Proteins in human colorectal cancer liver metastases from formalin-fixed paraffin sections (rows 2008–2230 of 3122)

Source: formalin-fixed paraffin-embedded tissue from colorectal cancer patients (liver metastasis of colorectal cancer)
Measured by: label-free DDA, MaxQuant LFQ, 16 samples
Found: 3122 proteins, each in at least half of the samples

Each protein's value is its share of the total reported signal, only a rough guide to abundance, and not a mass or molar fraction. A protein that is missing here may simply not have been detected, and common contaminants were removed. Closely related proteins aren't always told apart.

DNAJC13 (DnaJ homolog subfamily C member 13); 40 ppm
MRPL1 (Large ribosomal subunit protein uL1m); 40 ppm, seen in 13 of 16
RAP1GDS1 (Rap1 GTPase-GDP dissociation stimulator 1); 40 ppm, seen in 15 of 16
NDUFA2 (NADH dehydrogenase [ubiquinone] 1 alpha subcomplex subunit 2); 40 ppm, seen in 13 of 16
SAR1B (Small COPII coat GTPase SAR1B); 40 ppm, seen in 11 of 16
PAPSS1 (Bifunctional 3'-phosphoadenosine 5'-phosphosulfate synthase 1); 40 ppm, seen in 14 of 16
MYBBP1A (Myb-binding protein 1A); 40 ppm, seen in 15 of 16
MAGT1 (Dolichyl-diphosphooligosaccharide--protein glycosyltransferase subunit MAGT1); 40 ppm, seen in 15 of 16
TBCB (Tubulin-folding cofactor B); 40 ppm, seen in 13 of 16
F12 (Coagulation factor XII); 40 ppm, seen in 14 of 16
CSNK2A2 (Casein kinase II subunit alpha'); 40 ppm, seen in 15 of 16
PLBD1 (Phospholipase B-like 1); 40 ppm
PPP1R12A (Protein phosphatase 1 regulatory subunit 12A); 40 ppm, seen in 14 of 16
GCLC (Glutamate--cysteine ligase catalytic subunit); 40 ppm
TRAM1 (Translocating chain-associated membrane protein 1); 40 ppm, seen in 14 of 16
DECR2 (Peroxisomal 2,4-dienoyl-CoA reductase [(3E)-enoyl-CoA-producing]); 39 ppm, seen in 15 of 16
EPB41L1 (Band 4.1-like protein 1); 39 ppm, seen in 15 of 16
MRPL19 (Large ribosomal subunit protein bL19m); 39 ppm, seen in 14 of 16
ENTPD5 (Nucleoside diphosphate phosphatase ENTPD5); 39 ppm, seen in 11 of 16
STIM1 (Stromal interaction molecule 1); 39 ppm, seen in 15 of 16
STX12 (Syntaxin-12); 39 ppm, seen in 15 of 16
GDA (Guanine deaminase); 39 ppm, seen in 13 of 16
EIF2A (Eukaryotic translation initiation factor 2A); 39 ppm, seen in 14 of 16
SMS (Spermine synthase); 39 ppm, seen in 13 of 16
MEP1A (Meprin A subunit alpha); 39 ppm, seen in 12 of 16
ARMC10 (Armadillo repeat-containing protein 10); 39 ppm
LAMTOR1 (Ragulator complex protein LAMTOR1); 39 ppm
AGO2 (Protein argonaute-2); 39 ppm
PPIH (Peptidyl-prolyl cis-trans isomerase H); 39 ppm, seen in 14 of 16
BCS1L (Mitochondrial chaperone BCS1); 39 ppm, seen in 14 of 16
RAB18 (Ras-related protein Rab-18); 39 ppm, seen in 12 of 16
STK24 (Serine/threonine-protein kinase 24); 39 ppm, seen in 15 of 16
TOP2B (DNA topoisomerase 2-beta); 39 ppm, seen in 15 of 16
STX7 (Syntaxin-7); 39 ppm
SMARCA2 (SWI/SNF-related matrix-associated actin-dependent regulator of chromatin subfamily A member 2); 39 ppm, seen in 15 of 16
PLP2 (Proteolipid protein 2); 39 ppm, seen in 10 of 16
IGFALS (Insulin-like growth factor-binding protein complex acid labile subunit); 39 ppm
FNTA (Protein farnesyltransferase/geranylgeranyltransferase type-1 subunit alpha); 39 ppm
SLC25A12 (Electrogenic aspartate/glutamate antiporter SLC25A12, mitochondrial); 39 ppm, seen in 14 of 16
IGKV2-24/IGKV2D-24 (Immunoglobulin kappa variable 2-24); 39 ppm, seen in 13 of 16
RDX (Radixin); 39 ppm, seen in 13 of 16
CASP3 (Caspase-3); 38 ppm, seen in 15 of 16
SLC1A5 (Neutral amino acid transporter B(0)); 38 ppm, seen in 15 of 16
MFGE8 (Lactadherin); 38 ppm, seen in 14 of 16
CSTF1 (Cleavage stimulation factor subunit 1); 38 ppm, seen in 13 of 16
MRPS23 (Small ribosomal subunit protein mS23); 38 ppm
ACSF3 (Malonate--CoA ligase ACSF3, mitochondrial); 38 ppm, seen in 13 of 16
HECTD1 (E3 ubiquitin-protein ligase HECTD1); 38 ppm, seen in 10 of 16
FAHD2A/FAHD2B (Oxaloacetate tautomerase FAHD2A, mitochondrial); 38 ppm, seen in 13 of 16
GNPNAT1 (Glucosamine 6-phosphate N-acetyltransferase); 38 ppm, seen in 15 of 16
ZC3HAV1 (Zinc finger CCCH-type antiviral protein 1); 38 ppm
RABL6 (Rab-like protein 6); 38 ppm, seen in 14 of 16
ILKAP (Integrin-linked kinase-associated serine/threonine phosphatase 2C); 38 ppm, seen in 13 of 16
NAA10 (N-alpha-acetyltransferase 10); 38 ppm, seen in 12 of 16
AKR1D1 (Aldo-keto reductase family 1 member D1); 38 ppm, seen in 9 of 16
COQ8A (Atypical kinase COQ8A, mitochondrial); 38 ppm, seen in 15 of 16
RHOT2 (Mitochondrial Rho GTPase 2); 38 ppm, seen in 14 of 16
TIMM50 (Mitochondrial import inner membrane translocase subunit TIM50); 38 ppm
CBR3 (Carbonyl reductase [NADPH] 3); 38 ppm, seen in 8 of 16
RAP1A (Ras-related protein Rap-1A); 38 ppm, seen in 14 of 16
HS1BP3 (HCLS1-binding protein 3); 37 ppm, seen in 13 of 16
MRPS7 (Small ribosomal subunit protein uS7m); 37 ppm, seen in 12 of 16
RPS6KA1 (Ribosomal protein S6 kinase alpha-1); 37 ppm, seen in 15 of 16
GPT (Alanine aminotransferase 1); 37 ppm, seen in 9 of 16
DRG2 (Developmentally-regulated GTP-binding protein 2); 37 ppm, seen in 13 of 16
MRPS5 (Small ribosomal subunit protein uS5m); 37 ppm, seen in 14 of 16
CERS2 (Ceramide synthase 2); 37 ppm, seen in 9 of 16
NT5C (5'(3')-deoxyribonucleotidase, cytosolic type); 37 ppm, seen in 15 of 16
PLSCR1 (Phospholipid scramblase 1); 37 ppm, seen in 14 of 16
METAP2 (Methionine aminopeptidase 2); 37 ppm, seen in 13 of 16
STARD10 (START domain-containing protein 10); 37 ppm, seen in 12 of 16
ESRP1 (Epithelial splicing regulatory protein 1); 37 ppm, seen in 13 of 16
SYPL1 (Synaptophysin-like protein 1); 37 ppm, seen in 10 of 16
PEX11B (Peroxisomal membrane protein 11B); 37 ppm, seen in 15 of 16
MRPS9 (Small ribosomal subunit protein uS9m); 37 ppm, seen in 14 of 16
ABCF2 (ATP-binding cassette sub-family F member 2); 37 ppm, seen in 12 of 16
PABPN1/BCL2L2 (Polyadenylate-binding protein 2); 37 ppm, seen in 14 of 16
FMNL1 (Formin-like protein 1); 37 ppm, seen in 15 of 16
HSPA2 (Heat shock-related 70 kDa protein 2); 37 ppm, seen in 15 of 16
CAMP (Cathelicidin antimicrobial peptide); 36 ppm, seen in 12 of 16
KPNA6/KPNA5 (Importin subunit alpha-7); 36 ppm
CBR4 (3-oxoacyl-[acyl-carrier-protein] reductase); 36 ppm, seen in 12 of 16
SUSD2 (Sushi domain-containing protein 2); 36 ppm, seen in 10 of 16
C8orf82 (UPF0598 protein C8orf82); 36 ppm, seen in 13 of 16
CARM1 (Histone-arginine methyltransferase CARM1); 36 ppm, seen in 15 of 16
TNPO3 (Transportin-3); 36 ppm, seen in 15 of 16
CHMP1A (Charged multivesicular body protein 1a); 36 ppm, seen in 14 of 16
USP10 (Ubiquitin carboxyl-terminal hydrolase 10); 36 ppm, seen in 14 of 16
ADPGK (ADP-dependent glucokinase); 36 ppm, seen in 15 of 16
SCRN1 (Secernin-1); 36 ppm, seen in 14 of 16
ATP6V0D1 (V-type proton ATPase subunit d 1); 36 ppm, seen in 13 of 16
CHERP (Calcium homeostasis endoplasmic reticulum protein); 36 ppm, seen in 14 of 16
GIPC1 (PDZ domain-containing protein GIPC1); 36 ppm, seen in 13 of 16
ATP6V1D (V-type proton ATPase subunit D); 36 ppm, seen in 12 of 16
U2SURP (U2 snRNP-associated SURP motif-containing protein); 36 ppm, seen in 15 of 16
ROCK2 (Rho-associated protein kinase 2); 35 ppm, seen in 15 of 16
LYN (Tyrosine-protein kinase Lyn); 35 ppm
TNKS1BP1 (182 kDa tankyrase-1-binding protein); 35 ppm, seen in 14 of 16
COQ9 (Ubiquinone biosynthesis protein COQ9, mitochondrial); 35 ppm, seen in 13 of 16
MYO1G (Unconventional myosin-Ig); 35 ppm, seen in 13 of 16
GUK1 (Guanylate kinase); 35 ppm, seen in 14 of 16
SNRPF (Small nuclear ribonucleoprotein F); 35 ppm, seen in 12 of 16
UCHL1 (Ubiquitin carboxyl-terminal hydrolase isozyme L1); 35 ppm, seen in 13 of 16
NCKAP1L (Nck-associated protein 1-like); 35 ppm, seen in 15 of 16
SRPK1 (SRSF protein kinase 1); 35 ppm, seen in 15 of 16
COX1 (Cytochrome c oxidase subunit 1); 35 ppm, seen in 14 of 16
ENO2 (Gamma-enolase); 35 ppm, seen in 12 of 16
TSTD1 (Thiosulfate:glutathione sulfurtransferase); 35 ppm, seen in 12 of 16
PRRC1 (Protein PRRC1); 35 ppm
HGS (Hepatocyte growth factor-regulated tyrosine kinase substrate); 35 ppm, seen in 14 of 16
SPTA1 (Spectrin alpha chain, erythrocytic 1); 35 ppm, seen in 15 of 16
TOM1 (Target of Myb1 membrane trafficking protein); 35 ppm
RMDN3 (Regulator of microtubule dynamics protein 3); 35 ppm, seen in 14 of 16
PROS1 (Vitamin K-dependent protein S); 35 ppm, seen in 11 of 16
MRPL3 (Large ribosomal subunit protein uL3m); 35 ppm, seen in 14 of 16
RAE1 (mRNA export factor RAE1); 35 ppm, seen in 14 of 16
MRPL13 (Large ribosomal subunit protein uL13m); 35 ppm, seen in 14 of 16
PLXNB2 (Plexin-B2); 35 ppm, seen in 15 of 16
LMO7 (LIM domain only protein 7); 35 ppm, seen in 13 of 16
AIMP2 (Aminoacyl tRNA synthase complex-interacting multifunctional protein 2); 35 ppm, seen in 14 of 16
GSTZ1 (Maleylacetoacetate isomerase); 35 ppm, seen in 14 of 16
TMLHE (Trimethyllysine dioxygenase, mitochondrial); 35 ppm, seen in 13 of 16
ANP32E (Acidic leucine-rich nuclear phosphoprotein 32 family member E); 35 ppm
PKP2 (Plakophilin-2); 35 ppm, seen in 15 of 16
VPS4A (Vacuolar protein sorting-associated protein 4A); 34 ppm
NDUFS7 (NADH dehydrogenase [ubiquinone] iron-sulfur protein 7, mitochondrial); 34 ppm
SCLY (Selenocysteine lyase); 34 ppm, seen in 13 of 16
MBOAT7 (Membrane-bound acylglycerophosphatidylinositol O-acyltransferase MBOAT7); 34 ppm
PAIP1 (Polyadenylate-binding protein-interacting protein 1); 34 ppm, seen in 15 of 16
PES1 (Pescadillo homolog); 34 ppm, seen in 14 of 16
L2HGDH (L-2-hydroxyglutarate dehydrogenase, mitochondrial); 34 ppm, seen in 13 of 16
G3BP2 (Ras GTPase-activating protein-binding protein 2); 34 ppm, seen in 14 of 16
TPR (Nucleoprotein TPR); 34 ppm, seen in 12 of 16
CTPS2 (CTP synthase 2); 34 ppm, seen in 15 of 16
PRPF4 (U4/U6 small nuclear ribonucleoprotein Prp4); 34 ppm, seen in 15 of 16
EIF2B2 (Translation initiation factor eIF2B subunit beta); 34 ppm, seen in 14 of 16
LRPAP1 (Alpha-2-macroglobulin receptor-associated protein); 34 ppm, seen in 13 of 16
CCAR1 (Cell division cycle and apoptosis regulator protein 1); 34 ppm, seen in 15 of 16
NFKB1 (Nuclear factor NF-kappa-B p105 subunit); 34 ppm
CPB2 (Carboxypeptidase B2); 34 ppm, seen in 13 of 16
HPCAL1 (Hippocalcin-like protein 1); 34 ppm, seen in 15 of 16
GIMAP4 (GTPase IMAP family member 4); 34 ppm, seen in 15 of 16
SNRPE (Small nuclear ribonucleoprotein E); 34 ppm, seen in 8 of 16
MCM6 (DNA replication licensing factor MCM6); 33 ppm, seen in 13 of 16
TMEM214 (TMEM214 protein); 33 ppm, seen in 14 of 16
EEFSEC (Selenocysteine-specific elongation factor); 33 ppm, seen in 14 of 16
PIN1 (Peptidyl-prolyl cis-trans isomerase NIMA-interacting 1); 33 ppm, seen in 14 of 16
INHBE (Inhibin beta E chain); 33 ppm, seen in 9 of 16
RPE/RPEL1 (Ribulose-phosphate 3-epimerase); 33 ppm, seen in 15 of 16
PFDN1 (Prefoldin subunit 1); 33 ppm, seen in 13 of 16
UBAP2L (Ubiquitin-associated protein 2-like); 33 ppm, seen in 14 of 16
PDS5B (Sister chromatid cohesion protein PDS5 homolog B); 33 ppm
PPIL1 (Peptidyl-prolyl cis-trans isomerase-like 1); 33 ppm, seen in 12 of 16
VAMP8 (Vesicle-associated membrane protein 8); 33 ppm, seen in 12 of 16
MRPL46 (Large ribosomal subunit protein mL46); 33 ppm, seen in 14 of 16
BCAS2 (Pre-mRNA-splicing factor SPF27); 33 ppm, seen in 12 of 16
MRPS27 (Small ribosomal subunit protein mS27); 33 ppm, seen in 13 of 16
DDX18 (ATP-dependent RNA helicase DDX18); 33 ppm, seen in 14 of 16
ADGRE5 (Adhesion G protein-coupled receptor E5); 33 ppm, seen in 15 of 16
ATP2A3 (Sarcoplasmic/endoplasmic reticulum calcium ATPase 3); 33 ppm, seen in 12 of 16
PLOD2 (Procollagen-lysine,2-oxoglutarate 5-dioxygenase 2); 33 ppm, seen in 12 of 16
TSG101 (Tumor susceptibility gene 101 protein); 32 ppm
DBT (Lipoamide acyltransferase component of branched-chain alpha-keto acid dehydrogenase complex, mitochondrial); 32 ppm
GALNT2 (Polypeptide N-acetylgalactosaminyltransferase 2); 32 ppm, seen in 15 of 16
DDX39A (ATP-dependent RNA helicase DDX39A); 32 ppm, seen in 14 of 16
TMCO1 (Calcium load-activated calcium channel); 32 ppm, seen in 13 of 16
ADPRS (ADP-ribosylhydrolase ARH3); 32 ppm
PFDN5 (Prefoldin subunit 5); 32 ppm
CIRBP (Cold-inducible RNA-binding protein); 32 ppm, seen in 15 of 16
SRM (Spermidine synthase); 32 ppm, seen in 15 of 16
LPCAT3 (Lysophospholipid acyltransferase 5); 32 ppm, seen in 14 of 16
NUP210 (Nuclear pore membrane glycoprotein 210); 32 ppm, seen in 12 of 16
MCM3 (DNA replication licensing factor MCM3); 32 ppm, seen in 13 of 16
AFDN (Afadin); 32 ppm, seen in 14 of 16
RBM8A (RNA-binding protein 8A); 32 ppm, seen in 12 of 16
ANKFY1 (Rabankyrin-5); 32 ppm
MAN2A1 (Alpha-mannosidase 2); 32 ppm, seen in 14 of 16
AKR1B10 (Aldo-keto reductase family 1 member B10); 32 ppm, seen in 12 of 16
MRPL9 (Large ribosomal subunit protein bL9m); 32 ppm, seen in 12 of 16
AIP (peptidylprolyl isomerase); 32 ppm, seen in 14 of 16
ICAM1 (Intercellular adhesion molecule 1); 32 ppm
NCF2 (Neutrophil cytosol factor 2); 32 ppm, seen in 14 of 16
PRPSAP1 (Phosphoribosyl pyrophosphate synthase-associated protein 1); 32 ppm, seen in 15 of 16
ALOX5 (Polyunsaturated fatty acid 5-lipoxygenase); 32 ppm, seen in 11 of 16
MTCH1 (Mitochondrial carrier homolog 1); 32 ppm, seen in 13 of 16
MRPL39 (Large ribosomal subunit protein mL39); 31 ppm, seen in 13 of 16
SYK (Tyrosine-protein kinase SYK); 31 ppm, seen in 13 of 16
RPA2 (Replication protein A 32 kDa subunit); 31 ppm, seen in 14 of 16
STK4 (Serine/threonine-protein kinase 4); 31 ppm
PPP6C (Serine/threonine-protein phosphatase 6 catalytic subunit); 31 ppm, seen in 15 of 16
CDIPT (CDP-diacylglycerol--inositol 3-phosphatidyltransferase); 31 ppm
MRC1 (Macrophage mannose receptor 1); 31 ppm, seen in 13 of 16
BID (BH3-interacting domain death agonist); 31 ppm, seen in 14 of 16
ME1 (NADP-dependent malic enzyme); 31 ppm
PDE12 (2',5'-phosphodiesterase 12); 31 ppm, seen in 15 of 16
PMVK (Phosphomevalonate kinase); 31 ppm, seen in 15 of 16
PPP4C (Serine/threonine-protein phosphatase 4 catalytic subunit); 31 ppm, seen in 13 of 16
LAMTOR3 (Ragulator complex protein LAMTOR3); 31 ppm, seen in 15 of 16
CLINT1 (Clathrin interactor 1); 31 ppm, seen in 11 of 16
DDX23 (Probable ATP-dependent RNA helicase DDX23); 31 ppm, seen in 14 of 16
FKBP11 (Peptidyl-prolyl cis-trans isomerase FKBP11); 31 ppm, seen in 12 of 16
FKBP5 (Peptidyl-prolyl cis-trans isomerase FKBP5); 31 ppm, seen in 13 of 16
ENSA (Alpha-endosulfine); 31 ppm, seen in 13 of 16
GBA1 (Lysosomal acid glucosylceramidase); 31 ppm, seen in 13 of 16
TRNT1 (CCA tRNA nucleotidyltransferase 1, mitochondrial); 31 ppm, seen in 15 of 16
PTBP3 (Polypyrimidine tract-binding protein 3); 31 ppm, seen in 15 of 16
CIAPIN1 (Anamorsin); 31 ppm, seen in 13 of 16
SNX12 (Sorting nexin-12); 31 ppm, seen in 13 of 16
PAK1 (Serine/threonine-protein kinase PAK 1); 31 ppm, seen in 13 of 16
CYGB (Cytoglobin); 30 ppm, seen in 14 of 16
RPIA (Ribose-5-phosphate isomerase); 30 ppm, seen in 15 of 16
HLA-DPB1 (HLA class II histocompatibility antigen, DP beta 1 chain); 30 ppm, seen in 10 of 16
ARL3 (ADP-ribosylation factor-like protein 3); 30 ppm
OAS2 (2'-5'-oligoadenylate synthase 2); 30 ppm, seen in 12 of 16
SRSF11 (Serine/arginine-rich splicing factor 11); 30 ppm, seen in 15 of 16
MRPS31 (Small ribosomal subunit protein mS31); 30 ppm, seen in 14 of 16
FARP1 (FERM, ARHGEF and pleckstrin domain-containing protein 1); 30 ppm, seen in 14 of 16
ATG3 (Ubiquitin-like-conjugating enzyme ATG3); 30 ppm, seen in 15 of 16
STMN1 (Stathmin); 30 ppm, seen in 11 of 16
SEL1L (Protein sel-1 homolog 1); 30 ppm, seen in 15 of 16
XPO5 (Exportin-5); 30 ppm, seen in 14 of 16
GAK (Cyclin-G-associated kinase); 30 ppm
PLEK (Pleckstrin); 30 ppm, seen in 14 of 16